Mus musculus Cplane1 (Ciliogenesis and planar polarity effector 1)

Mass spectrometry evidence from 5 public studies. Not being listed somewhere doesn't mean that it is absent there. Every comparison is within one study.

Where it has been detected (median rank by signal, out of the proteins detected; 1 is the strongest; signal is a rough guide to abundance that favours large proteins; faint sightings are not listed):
frontal cortex; rank 1400 of 4200 (1 study)
cortical GFP-negative cells; rank 2200 of 4700 (1 study)
cortical neurons; rank 3900 of 6900 (1 study)

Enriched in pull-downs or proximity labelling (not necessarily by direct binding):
APEX2-CDK3 proximity labeling vs control AAV [biotin-phenol proximity-labeled streptavidin pull-downs from AAV-infected primary mouse cortical neurons]: quantified only in APEX2-CDK3 (n=3)

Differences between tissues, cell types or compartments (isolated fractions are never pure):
cerebellum vs hippocampus, males [Mus musculus synaptic membranes]: 2.3-fold lower (n=4)